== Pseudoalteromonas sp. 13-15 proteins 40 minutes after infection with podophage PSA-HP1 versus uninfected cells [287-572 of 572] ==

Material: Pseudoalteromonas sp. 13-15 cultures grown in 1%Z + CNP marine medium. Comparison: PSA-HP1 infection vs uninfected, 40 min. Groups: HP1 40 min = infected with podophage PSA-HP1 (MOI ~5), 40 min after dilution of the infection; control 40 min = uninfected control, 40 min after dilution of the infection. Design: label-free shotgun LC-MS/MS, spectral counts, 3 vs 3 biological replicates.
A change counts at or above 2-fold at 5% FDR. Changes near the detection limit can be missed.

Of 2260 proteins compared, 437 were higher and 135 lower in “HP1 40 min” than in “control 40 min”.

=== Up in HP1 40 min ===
- ATS72_17240 – recombinase RecQ [9×, 3/3 agree, q=0.002]
- ATS72_06695 – diguanylate phosphodiesterase [9×, 3/3 agree, q=0.005]
- ATS72_11730 – class II fumarate hydratase [8.9×, 3/3 agree, q=6e-05]
- ATS72_13585 – phosphotyrosine protein phosphatase [8.8×, 3/3 agree, q=0.007]
- ATS72_17900 – LacI family transcriptional regulator [8.7×, 3/3 agree, q=0.01]
- HP1_6frm_42774:43043_rev [8.7×, 3/3 agree, q=0.01]
- ATS72_07755 – YajQ family cyclic di-GMP-binding protein [8.5×, 3/3 agree, q=0.0009]
- ATS72_17560 – response regulator [8.5×, 3/3 agree, q=0.0009]
- ATS72_06195 – SAM-dependent methyltransferase [8.5×, 3/3 agree, q=0.009]
- ATS72_02310 – response regulator [8.4×, 3/3 agree, q=0.002]
- ATS72_03530 – electron transfer flavoprotein subunit alpha [8.4×, 3/3 agree, q=0.009]
- ATS72_08900 – peroxide stress protein YaaA [8.3×, 3/3 agree, q=0.03]
- ATS72_15805 – hypothetical protein [8.3×, 3/3 agree, q=0.0008]
- ATS72_05285 – 3-oxoacyl-[acyl-carrier-protein] reductase [8.2×, 3/3 agree, q=0.0005]
- ATS72_15820 – arginine N-succinyltransferase [8.2×, 3/3 agree, q=0.003]
- ATS72_15260 – RNA polymerase sigma factor RpoS [8.2×, 3/3 agree, q=0.004]
- ATS72_04035 – succinyl-CoA--3-ketoacid-CoA transferase [8.1×, 3/3 agree, q=0.01]
- ATS72_01965 – arsenate reductase (glutaredoxin) [8.1×, 3/3 agree, q=0.003]
- ATS72_10660 – acyl-CoA thioesterase II [8.1×, 3/3 agree, q=0.002]
- ATS72_00020 – UTP--glucose-1-phosphate uridylyltransferase [8×, 3/3 agree, q=0.01]
- ATS72_10735 – ADP compounds hydrolase NudE [7.9×, 3/3 agree, q=0.002]
- ATS72_00695 – hypothetical protein [7.8×, 3/3 agree, q=0.003]
- ATS72_10205 – adenylyl-sulfate kinase [7.7×, 3/3 agree, q=0.01]
- ATS72_16140 – 1-(5-phosphoribosyl)-5-((5- phosphoribosylamino)methylideneamino)imidazole-4- carboxamide isomerase [7.7×, 3/3 agree, q=0.004]
- ATS72_11830 – DNA starvation/stationary phase protection protein [7.7×, 3/3 agree, q=0.003]
- ATS72_13505 – dTDP-4-dehydrorhamnose 3,5-epimerase [7.6×, 3/3 agree, q=0.003]
- ATS72_00385 – RNA polymerase sigma factor FliA [7.5×, 3/3 agree, q=0.003]
- ATS72_11910 – porphobilinogen synthase [7.5×, 3/3 agree, q=0.0005]
- ATS72_15500 – GTP pyrophosphokinase [7.5×, 3/3 agree, q=0.004]
- ATS72_08150 – 3,4-dihydroxy-2-butanone-4-phosphate synthase [7.5×, 3/3 agree, q=0.0006]
- ATS72_14225 – UDP-N-acetylmuramate--L-alanine ligase [7.4×, 3/3 agree, q=0.02]
- ATS72_00235 – N-acetylneuraminate synthase [7.3×, 3/3 agree, q=0.004]
- ATS72_09675 – gamma-glutamylcyclotransferase [7.3×, 3/3 agree, q=0.01]
- ATS72_13180 – O-succinylhomoserine (thiol)-lyase [7.3×, 3/3 agree, q=0.01]
- ATS72_07385 – S9 family peptidase [7.2×, 3/3 agree, q=0.02]
- ATS72_15810 – DUF1338 domain-containing protein [7.2×, 3/3 agree, q=0.002]
- ATS72_10280 – arginine N-succinyltransferase [7×, 3/3 agree, q=0.002]
- HP1_6frm_39612:40085_rev [7×, 3/3 agree, q=0.02]
- ATS72_13960 – RNase adaptor protein RapZ [7×, 3/3 agree, q=0.02]
- ATS72_16215 – ribonuclease D [7×, 3/3 agree, q=0.004]
- ATS72_04060 – allophanate hydrolase [6.9×, 3/3 agree, q=0.02]
- ATS72_12110 – uroporphyrinogen decarboxylase [6.9×, 3/3 agree, q=0.02]
- ATS72_15890 – 23S rRNA pseudouridine synthase F [6.9×, 3/3 agree, q=0.01]
- ATS72_06230 – competence protein ComFB [6.8×, 3/3 agree, q=0.004]
- ATS72_06500 – ribosome-recycling factor [6.8×, 3/3 agree, q=0.002]
- ATS72_08285 – sigma-54-dependent Fis family transcriptional regulator [6.8×, 3/3 agree, q=0.004]
- ATS72_06540 – 4a-hydroxytetrahydrobiopterin dehydratase [6.7×, 3/3 agree, q=0.001]
- ATS72_00590 – glutamate--cysteine ligase [6.7×, 3/3 agree, q=0.0007]
- ATS72_11985 – mannose-1-phosphate guanylyltransferase/mannose-6-phosphate isomerase [6.7×, 3/3 agree, q=0.02]
- ATS72_04815 – bifunctional indole-3-glycerol phosphate synthase/phosphoribosylanthranilate isomerase [6.7×, 3/3 agree, q=0.003]
- ATS72_13375 – response regulator [6.7×, 3/3 agree, q=0.02]
- ATS72_01285 – 3-deoxy-8-phosphooctulonate synthase [6.6×, 3/3 agree, q=0.02]
- ATS72_15030 – hypothetical protein [6.6×, 3/3 agree, q=0.02]
- ATS72_09935 – class II aldolase [6.6×, 3/3 agree, q=0.03]
- ATS72_10890 – hydroxymethylbilane synthase [6.5×, 3/3 agree, q=0.003]
- ATS72_14210 – UDP-N-acetylmuramoyl-L-alanine--D-glutamate ligase [6.5×, 3/3 agree, q=0.009]
- ATS72_06010 – phosphoribosylformylglycinamidine cyclo-ligase [6.4×, 3/3 agree, q=0.001]
- ATS72_10275 – succinylglutamate-semialdehyde dehydrogenase [6.4×, 3/3 agree, q=0.004]
- ATS72_04470 – keto-deoxy-phosphogluconate aldolase [6.4×, 3/3 agree, q=0.0005]
- ATS72_15180 – ribosomal subunit interface protein [6.3×, 3/3 agree, q=0.001]
- ATS72_13220 – shikimate kinase [6.3×, 3/3 agree, q=0.003]
- ATS72_14275 – hypothetical protein [6.2×, 3/3 agree, q=0.03]
- ATS72_13050 – hypothetical protein [6.2×, 3/3 agree, q=0.001]
- ATS72_04825 – tryptophan synthase subunit alpha [6.1×, 3/3 agree, q=0.006]
- ATS72_13940 – diguanylate phosphodiesterase [6.1×, 3/3 agree, q=0.03]
- ATS72_07905 – tRNA (adenosine(37)-N6)-threonylcarbamoyltransferase complex transferase subunit TsaD [6.1×, 3/3 agree, q=0.01]
- ATS72_07030 – EAL domain-containing protein [6.1×, 3/3 agree, q=0.002]
- ATS72_16960 – catalase/peroxidase HPI [6.1×, 3/3 agree, q=0.04]
- ATS72_10865 – NAD(P)H-flavin reductase [6×, 3/3 agree, q=0.03]
- ATS72_07020 – damage-inducible protein YebG [6×, 3/3 agree, q=0.004]
- ATS72_02585 – methylisocitrate lyase [6×, 3/3 agree, q=0.0005]
- ATS72_00405 – chemotaxis response regulator protein-glutamate methylesterase [6×, 3/3 agree, q=0.002]
- ATS72_13645 – UTP--glucose-1-phosphate uridylyltransferase [6×, 3/3 agree, q=0.005]
- ATS72_08470 – GGDEF domain-containing protein [5.9×, 3/3 agree, q=0.03]
- ATS72_15270 – damage-inducible protein CinA [5.9×, 3/3 agree, q=0.03]
- ATS72_08175 – threonine synthase [5.9×, 3/3 agree, q=0.004]
- ATS72_16200 – alkaline phosphatase [5.9×, 3/3 agree, q=0.005]
- ATS72_13970 – ribosomal subunit interface protein [5.9×, 3/3 agree, q=0.007]
- ATS72_05205 – hypothetical protein [5.8×, 3/3 agree, q=0.007]
- ATS72_05970 – hypothetical protein [5.8×, 3/3 agree, q=0.007]
- ATS72_18495 – leucyl aminopeptidase [5.8×, 3/3 agree, q=0.006]
- ATS72_04600 – exodeoxyribonuclease III [5.7×, 3/3 agree, q=0.01]
- ATS72_16790 – exonuclease SbcD [5.7×, 3/3 agree, q=0.01]
- ATS72_13600 – acetylneuraminic acid synthetase [5.7×, 3/3 agree, q=0.0005]
- ATS72_09645 – phosphoribosylamine--glycine ligase [5.4×, 3/3 agree, q=0.004]
- ATS72_00845 – ribosomal protein L3 N(5)-glutamine methyltransferase [5.3×, 3/3 agree, q=0.01]
- ATS72_06750 – erythronate-4-phosphate dehydrogenase [5.3×, 3/3 agree, q=0.04]
- ATS72_12555 – hypothetical protein [5.3×, 3/3 agree, q=0.0004]
- ATS72_10760 – DNA-dependent helicase II [5.3×, 3/3 agree, q=0.01]
- ATS72_02135 – amino acid dehydrogenase [5.3×, 3/3 agree, q=0.01]
- HP1_6frm_42078:42425_rev [5.2×, 3/3 agree, q=0.04]
- ATS72_04100 – RNA helicase [5.2×, 3/3 agree, q=0.002]
- ATS72_06520 – type I methionyl aminopeptidase [5.2×, 3/3 agree, q=0.006]
- ATS72_00115 – chemotaxis protein CheR [5.1×, 3/3 agree, q=0.008]
- ATS72_07965 – glycine C-acetyltransferase [5.1×, 3/3 agree, q=0.0006]
- ATS72_03440 – phosphoglucomutase, alpha-D-glucose phosphate-specific [5×, 3/3 agree, q=0.0005]
- ATS72_14560 – hybrid sensor histidine kinase/response regulator [5×, 3/3 agree, q=0.006]
- ATS72_13260 – tryptophan--tRNA ligase [5×, 3/3 agree, q=0.005]
- ATS72_12995 – diguanylate cyclase [4.9×, 3/3 agree, q=0.01]
- ATS72_15870 – glucose-1-phosphate adenylyltransferase [4.9×, 3/3 agree, q=0.001]
- ATS72_05890 – cysteine synthase A [4.9×, 3/3 agree, q=0.005]
- ATS72_12680 – phosphoenolpyruvate carboxykinase (ATP) [4.8×, 3/3 agree, q=0.004]
- ATS72_07165 – fumarylacetoacetase [4.8×, 3/3 agree, q=0.006]
- ATS72_15295 – DNA-binding response regulator [4.8×, 3/3 agree, q=0.02]
- ATS72_15015 – DEAD/DEAH box helicase [4.8×, 3/3 agree, q=0.002]
- ATS72_13655 – UDP-glucose 6-dehydrogenase [4.8×, 3/3 agree, q=0.002]
- ATS72_04010 – isovaleryl-CoA dehydrogenase [4.7×, 3/3 agree, q=0.003]
- ATS72_16095 – GGDEF domain-containing protein [4.7×, 3/3 agree, q=0.005]
- ATS72_18675 – homogentisate 1,2-dioxygenase [4.6×, 3/3 agree, q=0.006]
- ATS72_03770 – NAD-dependent malic enzyme [4.6×, 3/3 agree, q=0.03]
- ATS72_02680 – molybdenum cofactor biosynthesis protein [4.6×, 3/3 agree, q=0.02]
- ATS72_13035 – GTPase-activating protein [4.6×, 3/3 agree, q=0.01]
- ATS72_07580 – 23S rRNA (guanine(1835)-N(2))-methyltransferase [4.6×, 3/3 agree, q=0.003]
- ATS72_02330 – PrkA family serine protein kinase [4.5×, 3/3 agree, q=0.01]
- ATS72_04000 – acetyl-CoA acetyltransferase [4.5×, 3/3 agree, q=0.03]
- ATS72_03975 – 3-hydroxyisobutyrate dehydrogenase [4.4×, 3/3 agree, q=0.01]
- ATS72_08185 – bifunctional aspartate kinase/homoserine dehydrogenase I [4.4×, 3/3 agree, q=0.0005]
- ATS72_06675 – cysteine--tRNA ligase [4.4×, 3/3 agree, q=0.004]
- ATS72_10285 – aspartate aminotransferase family protein [4.4×, 3/3 agree, q=0.007]
- ATS72_10570 – sulfite reductase subunit beta [4.4×, 3/3 agree, q=0.002]
- ATS72_02955 – isocitrate dehydrogenase, NADP-dependent [4.4×, 3/3 agree, q=9e-05]
- ATS72_04065 – asparagine synthase B [4.4×, 3/3 agree, q=0.002]
- ATS72_08905 – transaldolase [4.3×, 3/3 agree, q=0.004]
- ATS72_10515 – nitrogen regulation protein NR(I) [4.2×, 3/3 agree, q=0.004]
- ATS72_01155 – tRNA (N6-isopentenyl adenosine(37)-C2)-methylthiotransferase MiaB [4.2×, 3/3 agree, q=0.004]
- ATS72_06785 – triose-phosphate isomerase [4.2×, 3/3 agree, q=0.009]
- ATS72_14385 – glycine cleavage system protein T [4.2×, 3/3 agree, q=0.002]
- ATS72_16830 – malate synthase G [4.1×, 3/3 agree, q=0.0005]
- ATS72_16495 – 3-deoxy-7-phosphoheptulonate synthase [4.1×, 3/3 agree, q=0.005]
- ATS72_04475 – phosphogluconate dehydratase [4.1×, 3/3 agree, q=0.0001]
- ATS72_11020 – DUF480 domain-containing protein [4.1×, 3/3 agree, q=0.003]
- ATS72_01330 – arginine decarboxylase [4×, 3/3 agree, q=0.006]
- ATS72_06635 – ATP-dependent Clp protease proteolytic subunit [4×, 3/3 agree, q=0.005]
- ATS72_04115 – orotidine 5'-phosphate decarboxylase [4×, 3/3 agree, q=0.02]
- ATS72_14820 – RNA polymerase-binding protein DksA [4×, 3/3 agree, q=0.003]
- ATS72_04105 – GntR family transcriptional regulator [4×, 3/3 agree, q=0.004]
- ATS72_18430 – bacterioferritin [3.9×, 3/3 agree, q=0.01]
- ATS72_04575 – YciK family oxidoreductase [3.9×, 3/3 agree, q=0.007]
- ATS72_10575 – sulfite reductase [3.9×, 3/3 agree, q=0.002]
- ATS72_14180 – 16S rRNA (cytosine(1402)-N(4))-methyltransferase [3.9×, 3/3 agree, q=0.002]
- ATS72_17185 – LacI family transcriptional regulator [3.9×, 3/3 agree, q=0.03]
- ATS72_16825 – transcriptional regulator [3.9×, 3/3 agree, q=0.03]
- ATS72_07830 – ornithine carbamoyltransferase [3.9×, 3/3 agree, q=0.04]
- ATS72_07625 – aspartate carbamoyltransferase [3.8×, 3/3 agree, q=0.002]
- ATS72_04130 – integration host factor subunit beta [3.8×, 3/3 agree, q=0.02]
- ATS72_06190 – histone family protein nucleoid-structuring protein H-NS [3.8×, 3/3 agree, q=0.004]
- ATS72_07630 – aspartate aminotransferase family protein [3.7×, 3/3 agree, q=0.005]
- ATS72_04740 – bifunctional isocitrate dehydrogenase kinase/phosphatase [3.7×, 3/3 agree, q=0.04]
- ATS72_13390 – Fe-S cluster assembly transcriptional regulator IscR [3.7×, 3/3 agree, q=0.03]
- ATS72_04175 – ribonucleotide-diphosphate reductase subunit beta [3.6×, 3/3 agree, q=0.02]
- ATS72_14395 – glycine dehydrogenase (aminomethyl-transferring) [3.6×, 3/3 agree, q=0.003]
- ATS72_07105 – TyrR family transcriptional regulator [3.6×, 3/3 agree, q=0.02]
- ATS72_11490 – chromosomal replication initiation protein DnaA [3.6×, 3/3 agree, q=0.004]
- ATS72_02590 – citrate synthase/methylcitrate synthase [3.6×, 3/3 agree, q=0.004]
- ATS72_04710 – methionine--tRNA ligase [3.6×, 3/3 agree, q=0.008]
- ATS72_02315 – GGDEF domain-containing protein [3.6×, 3/3 agree, q=0.003]
- ATS72_16245 – transcriptional regulator [3.6×, 3/3 agree, q=0.02]
- ATS72_11035 – GTP cyclohydrolase I FolE [3.5×, 3/3 agree, q=0.008]
- ATS72_03575 – biotin synthase BioB [3.5×, 3/3 agree, q=0.008]
- ATS72_15200 – ATP-binding protein [3.5×, 3/3 agree, q=0.04]
- ATS72_01320 – bifunctional diguanylate cyclase/phosphodiesterase [3.5×, 3/3 agree, q=0.02]
- ATS72_03535 – asparagine--tRNA ligase [3.4×, 3/3 agree, q=0.001]
- ATS72_13145 – ATP-dependent protease ATP-binding subunit HslU [3.4×, 3/3 agree, q=0.0007]
- ATS72_04015 – methylcrotonoyl-CoA carboxylase [3.4×, 3/3 agree, q=0.05]
- ATS72_00200 – flagellar protein FliS [3.4×, 3/3 agree, q=0.04]
- ATS72_00065 – exopolyphosphatase [3.4×, 3/3 agree, q=0.03]
- ATS72_09545 – 2,3-bisphosphoglycerate-independent phosphoglycerate mutase [3.3×, 3/3 agree, q=0.0008]
- ATS72_14365 – 23S rRNA (guanosine(2251)-2'-O)-methyltransferase [3.3×, 3/3 agree, q=0.01]
- ATS72_16610 – glyoxalase [3.3×, 3/3 agree, q=0.006]
- ATS72_17000 – hypothetical protein [3.3×, 3/3 agree, q=0.006]
- ATS72_13025 – YihA family ribosome biogenesis GTP-binding protein [3.3×, 3/3 agree, q=0.02]
- ATS72_13095 – urocanate hydratase [3.3×, 3/3 agree, q=0.006]
- ATS72_03145 – adenylosuccinate lyase [3.3×, 3/3 agree, q=0.001]
- ATS72_17420 – histidine--tRNA ligase [3.3×, 3/3 agree, q=0.008]
- ATS72_07160 – 4-hydroxyphenylpyruvate dioxygenase [3.2×, 3/3 agree, q=0.02]
- ATS72_03285 – 23S rRNA (guanine(2445)-N(2))/(guanine(2069)-N(7))- methyltransferase [3.2×, 3/3 agree, q=0.002]
- ATS72_11450 – tRNA uridine-5-carboxymethylaminomethyl(34) synthesis enzyme MnmG [3.2×, 3/3 agree, q=0.02]
- ATS72_00210 – hypothetical protein [3.2×, 3/3 agree, q=0.002]
- ATS72_08115 – 1-deoxy-D-xylulose-5-phosphate synthase [3.2×, 3/3 agree, q=0.006]
- ATS72_02380 – glutamate synthase small subunit [3.2×, 3/3 agree, q=0.01]
- ATS72_04625 – phosphate acetyltransferase [3.2×, 3/3 agree, q=0.01]
- ATS72_14315 – hybrid sensor histidine kinase/response regulator [3.2×, 3/3 agree, q=0.007]
- ATS72_04025 – 3-methylcrotonyl-CoA carboxylase [3.2×, 3/3 agree, q=0.03]
- ATS72_17225 – hypothetical protein [3.2×, 3/3 agree, q=0.02]
- ATS72_09775 – tRNA preQ1(34) S-adenosylmethionine ribosyltransferase-isomerase QueA [3.1×, 3/3 agree, q=0.03]
- ATS72_16490 – phosphoenolpyruvate synthase regulatory protein [3.1×, 3/3 agree, q=0.03]
- ATS72_03525 – electron transfer flavoprotein subunit beta [3.1×, 3/3 agree, q=0.006]
- ATS72_03355 – citrate (Si)-synthase [3.1×, 3/3 agree, q=0.002]
- ATS72_04865 – DNA-binding response regulator [3.1×, 3/3 agree, q=0.006]
- ATS72_01390 – response regulator [3.1×, 3/3 agree, q=0.04]
- ATS72_02005 – 6-phosphogluconolactonase [3.1×, 3/3 agree, q=0.01]
- ATS72_04310 – hypothetical protein [3.1×, 3/3 agree, q=0.006]
- ATS72_03565 – hypothetical protein [3.1×, 3/3 agree, q=0.03]
- ATS72_16225 – septum site-determining protein MinD [3×, 3/3 agree, q=0.01]
- ATS72_17115 – two-component system response regulator [3×, 3/3 agree, q=0.01]
- ATS72_15470 – ribonuclease III [3×, 3/3 agree, q=0.02]
- ATS72_04255 – pyruvate kinase [3×, 3/3 agree, q=0.0007]
- ATS72_13430 – phosphohydrolase [3×, 3/3 agree, q=0.007]
- ATS72_10115 – elongation factor G [3×, 3/3 agree, q=0.004]
- ATS72_08235 – peptidase M17 [2.9×, 3/3 agree, q=0.002]
- ATS72_09945 – nucleoprotein/polynucleotide-associated enzyme [2.9×, 3/3 agree, q=0.02]
- ATS72_09440 – transcriptional regulator PdhR [2.9×, 3/3 agree, q=0.004]
- ATS72_15145 – D-3-phosphoglycerate dehydrogenase [2.9×, 3/3 agree, q=0.003]
- ATS72_03225 – RNA chaperone ProQ [2.9×, 3/3 agree, q=0.02]
- ATS72_15515 – phosphopyruvate hydratase [2.8×, 3/3 agree, q=0.001]
- ATS72_16505 – replication protein A [2.8×, 3/3 agree, q=0.01]
- ATS72_06790 – phosphoglucosamine mutase [2.8×, 3/3 agree, q=0.02]
- ATS72_01995 – glucose-6-phosphate isomerase [2.8×, 3/3 agree, q=0.004]
- ATS72_06135 – N-acetyltransferase [2.8×, 3/3 agree, q=0.03]
- ATS72_16085 – GGDEF domain-containing protein [2.8×, 3/3 agree, q=0.004]
- ATS72_14770 – fructose-1,6-bisphosphate aldolase [2.8×, 3/3 agree, q=0.03]
- ATS72_14775 – DNA-binding response regulator [2.8×, 3/3 agree, q=0.01]
- ATS72_16795 – exonuclease sbcCD subunit D [2.7×, 3/3 agree, q=0.04]
- ATS72_14735 – inosine-5-monophosphate dehydrogenase [2.7×, 3/3 agree, q=0.03]
- ATS72_06505 – UMP kinase [2.7×, 3/3 agree, q=0.01]
- ATS72_13635 – phosphomannomutase [2.7×, 3/3 agree, q=0.03]
- ATS72_10410 – aconitate hydratase B [2.7×, 3/3 agree, q=0.0009]
- ATS72_02155 – hypothetical protein [2.7×, 3/3 agree, q=0.03]
- ATS72_12955 – dihydroxy-acid dehydratase [2.7×, 3/3 agree, q=0.006]
- ATS72_15235 – tRNA pseudouridine(13) synthase TruD [2.6×, 3/3 agree, q=0.02]
- ATS72_16935 – purine-nucleoside phosphorylase [2.6×, 3/3 agree, q=0.009]
- ATS72_17405 – ribosome biogenesis GTPase Der [2.6×, 3/3 agree, q=0.01]
- ATS72_06710 – amidophosphoribosyltransferase [2.6×, 3/3 agree, q=0.001]
- ATS72_10455 – GNAT family N-acetyltransferase [2.6×, 3/3 agree, q=0.01]
- ATS72_09230 [2.6×, 3/3 agree, q=0.007]
- ATS72_07500 – energy-dependent translational throttle protein EttA [2.5×, 3/3 agree, q=0.003]
- ATS72_07850 – glutamate decarboxylase [2.5×, 3/3 agree, q=0.02]
- ATS72_03030 – serine--tRNA ligase [2.5×, 3/3 agree, q=0.05]
- ATS72_11285 – GntR family transcriptional regulator [2.5×, 3/3 agree, q=0.04]
- ATS72_00495 – isoleucine--tRNA ligase [2.5×, 3/3 agree, q=0.01]
- ATS72_05950 – ATP-dependent RNA helicase RhlE [2.5×, 3/3 agree, q=0.007]
- ATS72_02010 – multidrug transporter [2.5×, 3/3 agree, q=0.02]
- ATS72_08035 – phosphoribosylformylglycinamidine synthase [2.4×, 3/3 agree, q=0.002]
- ATS72_15825 – aspartate aminotransferase family protein [2.4×, 3/3 agree, q=0.03]
- ATS72_04170 – ribonucleoside-diphosphate reductase subunit alpha [2.4×, 3/3 agree, q=0.005]
- ATS72_06905 – ketol-acid reductoisomerase [2.4×, 3/3 agree, q=0.004]
- ATS72_05780 – phenylalanine--tRNA ligase subunit beta [2.4×, 3/3 agree, q=0.004]
- ATS72_13170 – malate dehydrogenase [2.4×, 3/3 agree, q=0.02]
- ATS72_01265 – metal-dependent phosphohydrolase [2.4×, 3/3 agree, q=0.03]
- ATS72_05215 [2.3×, 3/3 agree, q=0.009]
- ATS72_12870 – bifunctional GTP diphosphokinase/guanosine-3',5'-bis(diphosphate) 3'-diphosphatase [2.3×, 3/3 agree, q=0.01]
- ATS72_06995 – hypothetical protein [2.3×, 3/3 agree, q=0.05]
- ATS72_03255 – outer membrane lipoprotein-sorting protein [2.2×, 3/3 agree, q=0.01]
- ATS72_05775 – integration host factor subunit alpha [2.2×, 3/3 agree, q=0.01]
- ATS72_13395 – cysteine desulfurase [2.1×, 3/3 agree, q=0.02]
- ATS72_16485 – phosphoenolpyruvate synthase [2.1×, 3/3 agree, q=0.02]
- ATS72_04580 – ribosomal large subunit pseudouridine synthase B [2.1×, 3/3 agree, q=0.04]
- ATS72_11890 – elongation factor G [2.1×, 3/3 agree, q=0.0004]
- ATS72_16835 – isocitrate lyase [2×, 3/3 agree, q=0.006]
- gi|113574 – Contaminant_ALBU_BOVIN SERUM ALBUMIN PRECURSOR. (sp [2×, 3/3 agree, q=0.04]
- ATS72_02455 – carbamoyl phosphate synthase large subunit [2×, 3/3 agree, q=0.002]
- ATS72_16995 – hypothetical protein [2×, 3/3 agree, q=0.02]

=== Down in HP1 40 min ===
- ATS72_09265 – LPS biosynthesis protein [2.4×, 3/3 agree, q=0.03]
- ATS72_12440 – ABC transporter ATP-binding protein [2.4×, 3/3 agree, q=0.05]
- ATS72_12570 – membrane assembly protein AsmA [2.4×, 3/3 agree, q=0.004]
- ATS72_06740 – hypothetical protein [2.4×, 3/3 agree, q=0.01]
- ATS72_03315 – lipid A export permease/ATP-binding protein MsbA [2.3×, 3/3 agree, q=0.008]
- ATS72_13485 – LPS O-antigen length regulator [2.3×, 3/3 agree, q=0.04]
- ATS72_16305 – energy transducer TonB [2.3×, 3/3 agree, q=0.004]
- ATS72_13190 – penicillin-sensitive transpeptidase [2.3×, 3/3 agree, q=0.005]
- ATS72_12705 – type II secretion system protein GspE [2.3×, 3/3 agree, q=0.02]
- ATS72_15895 – MFS transporter [2.3×, 3/3 agree, q=0.002]
- ATS72_11005 – penicillin acylase family protein [2.2×, 3/3 agree, q=0.005]
- ATS72_06745 – aspartate-semialdehyde dehydrogenase [2.2×, 3/3 agree, q=0.04]
- ATS72_12770 – cytochrome c oxidase accessory protein CcoG [2.2×, 3/3 agree, q=0.03]
- ATS72_09010 – zinc transporter ZntB [2.2×, 3/3 agree, q=0.01]
- ATS72_11095 – acriflavin resistance protein [2.2×, 3/3 agree, q=0.002]
- ATS72_12515 – hypothetical protein [2.2×, 3/3 agree, q=0.01]
- ATS72_04330 – ABC transporter permease [2.2×, 3/3 agree, q=0.04]
- ATS72_10855 – methyl-accepting chemotaxis protein [2.2×, 3/3 agree, q=0.008]
- ATS72_00540 – pilin biogenesis protein [2.1×, 3/3 agree, q=0.008]
- ATS72_16475 – FAD-binding oxidoreductase [2.1×, 3/3 agree, q=0.02]
- ATS72_08275 – histidine kinase [2.1×, 3/3 agree, q=0.01]
- ATS72_12695 – type II secretion system protein GspC [2.1×, 3/3 agree, q=0.04]
- ATS72_14540 – hypothetical protein [2.1×, 3/3 agree, q=0.04]
- ATS72_14075 – ubiquinol-cytochrome c reductase iron-sulfur subunit [2.1×, 3/3 agree, q=0.02]
- ATS72_14515 – chemotaxis protein [2.1×, 3/3 agree, q=0.04]
- ATS72_06615 – peptidylprolyl isomerase [2.1×, 3/3 agree, q=0.001]
- ATS72_05900 – acyl-CoA dehydrogenase [2.1×, 3/3 agree, q=0.004]
- ATS72_00645 – diguanylate phosphodiesterase [2.1×, 3/3 agree, q=0.007]
- ATS72_12740 – type II secretion system protein GspL [2×, 3/3 agree, q=0.04]
- ATS72_07740 – multidrug transporter AcrB [2×, 3/3 agree, q=0.01]
- ATS72_08100 – flagellar motor protein PomA [2×, 3/3 agree, q=0.02]
- ATS72_06910 – chemotaxis protein [2×, 3/3 agree, q=0.004]
- ATS72_06770 – chemotaxis protein [2×, 3/3 agree, q=0.002]
- ATS72_08195 – ATP-binding protein [2×, 3/3 agree, q=0.009]